**BT_4243 Glycosyl hydrolase family 109 protein 1, Bacteroides thetaiotaomicron**

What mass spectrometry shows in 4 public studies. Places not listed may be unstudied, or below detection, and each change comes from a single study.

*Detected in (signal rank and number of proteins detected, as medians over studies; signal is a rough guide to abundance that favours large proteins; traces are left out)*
  cultured cells  #1000 of 1900 (4 studies, 910 to 1200)
  cultured cells (Bacteroides thetaiotaomicron with Agathobacter rectalis)  #1200 of 2000 (1 study)

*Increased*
  Bacteroides thetaiotaomicron VPI-5482 cultures in minimal medium | egg-white protein vs glucose as sole carbon source | 8.2x (n=3)
  Bacteroides thetaiotaomicron VPI-5482 cultures in minimal medium | mucin vs glucose as sole carbon source | 26x (n=3)
  Bacteroides thetaiotaomicron VPI-5482 cultures in minimal medium | soy protein vs glucose as sole carbon source | 4.4x (n=3)
  Bacteroides thetaiotaomicron VPI-5482 cultures in minimal medium | yeast protein vs glucose as sole carbon source | 2.7x (n=3)
  Bacteroides thetaiotaomicron VPI-5482 cultures in minimal medium | egg-white protein vs yeast protein as sole carbon source | 3x (n=4)
  whole cells of Bacteroides thetaiotaomicron VPI-5482 | rokA (glucokinase) deletion vs wild type | 3.1x (n=5)
  whole cells of Bacteroides thetaiotaomicron VPI-5482 | rokA deletion in ppGpp0 background vs ppGpp0 alone | 2.5x (n=6)

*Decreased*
  whole cells of Bacteroides thetaiotaomicron VPI-5482 | BT1221 (G6PDH) deletion vs wild type | 1.8x (n=6)